# rpmD Large ribosomal subunit protein uL30, Flavobacterium johnsoniae

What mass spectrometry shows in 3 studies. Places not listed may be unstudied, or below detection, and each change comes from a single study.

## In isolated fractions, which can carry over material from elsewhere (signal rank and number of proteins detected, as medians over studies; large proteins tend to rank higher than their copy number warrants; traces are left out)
  cultured cells, 50S ribosomal subunits	#14 of 80 (1 study)
  cultured cells, membranes	#100 of 1600 (1 study)
  cultured cells, outer membrane	#220 of 1800 (1 study)